**Shkbp1 (SH3KBP1-binding protein 1), Mus musculus**

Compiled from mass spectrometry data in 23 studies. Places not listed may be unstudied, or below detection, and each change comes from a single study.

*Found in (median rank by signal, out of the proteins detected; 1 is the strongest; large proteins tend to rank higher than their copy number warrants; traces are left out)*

* MII oocytes | #2700 of 5200 (2 studies, 1900 to 3500)
* activated CD4+ T cells | #2900 of 4800 (1 study)
* T-cell blasts | #2800 of 4100 (1 study)
* CD8+ T cells | #3700 of 7200 (2 studies, 2400 to 5100)
* Th2 cells | #4100 of 7100 (1 study)
* blood progenitor cells | #4500 of 8300 (1 study)
* bone marrow inflammatory monocytes | #4100 of 6700 (1 study)
* colon epithelium (Mus musculus with Citrobacter rodentium) | #4200 of 6300 (1 study)
* kidney glomerulus | #5000 of 8800 (1 study)
* cytotoxic T cells | #4200 of 6000 (1 study)
* glomeruli | #6000 of 9700 (1 study)
* bone marrow-derived macrophages | #5500 of 8000 (2 studies, 5300 to 5600)
* colon | #5800 of 8800 (1 study)
* spinal cord macrophages | #5800 of 8400 (1 study)

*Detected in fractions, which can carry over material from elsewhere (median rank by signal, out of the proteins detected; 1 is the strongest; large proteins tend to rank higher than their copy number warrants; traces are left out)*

* bone marrow neutrophils, neutrophil extracellular traps | #390 of 4600 (1 study)

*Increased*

* primary B cells from mouse lymph nodes, activated in culture; LPS + IL-4 stimulation vs naive: 2.3x (n=3)
* primary B cells from mouse lymph nodes; activated vs naive: 3.4x (n=3)
* CD19+ B cells sorted from lymph nodes of adult C57BL/6 mice; LPS and IL-4 (24 h) vs naive: 2.4x (n=3)
* B cells purified from lymph nodes of adult C57BL/6 mice; anti-CD40 + IL-4 (40 h) vs naive: 2.1x (n=3)
* B cells purified from lymph nodes of adult C57BL/6 mice; anti-IgM + anti-CD40 + IL-4 (40 h) vs naive: 2x (n=3)
* B cells purified from lymph nodes of adult C57BL/6 mice; anti-IgM + IL-4 (40 h) vs naive: 3.1x (n=3)
* intestinal epithelial cells isolated from the colon of mice; wild-type Citrobacter rodentium infection vs uninfected: 1.3x (n=2)

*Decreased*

* mouse oocytes and preimplantation embryos; late 1-cell embryo vs MII oocyte: quantified only in MII oocyte (n=3)
* right ventricle of mice; Pkp2 conditional knockout vs control: 1.3x (n=5)

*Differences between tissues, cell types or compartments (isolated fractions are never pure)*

* Mus musculus T-cell blasts; TIS vs parental cell lysate: 3.8x higher (n=3)
* Mus musculus T-cell blasts; TIS vs parental cell lysate: 5.2x higher (n=3)
* Mus musculus T-cell blasts; exosomes vs parental cell lysate: 5.3x higher (n=3)

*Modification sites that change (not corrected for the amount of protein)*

* S621 phosphorylation (Q6P7W2): ULK1/ULK2 double knockout mouse embryonic fibroblasts; HBSS starvation (1 h) vs fed DMEM, in ULK1-re-expressing cells: 1.6x higher (n=5)
* S637 phosphorylation (Q6P7W2): mouse Ba/F3 pro-B cells expressing JAK2; JAK2 V617F vs wild-type JAK2, both untreated: 2.2x higher (n=4)
* S644 phosphorylation (Q6P7W2): quiescent primary lung fibroblasts from mice, grown to confluence in culture; 32 °C vs 37 °C, both in 350 mOsm/l medium: 2.4x higher (n=2)
* S646 phosphorylation (Q6P7W2): quiescent primary lung fibroblasts from mice, grown to confluence in culture; 450 mOsm/l medium vs 350 mOsm/l control, both at 37 °C: 1.5x higher (n=2)
* S646 phosphorylation (Q6P7W2): quiescent primary lung fibroblasts from mice, grown to confluence in culture; 32 °C vs 37 °C, both in 350 mOsm/l medium: 1.6x higher (n=2)
* T636 phosphorylation (Q6P7W2): mouse Ba/F3 pro-B cells expressing JAK2; JAK2 V617F vs wild-type JAK2, both untreated: 2.6x higher (n=4)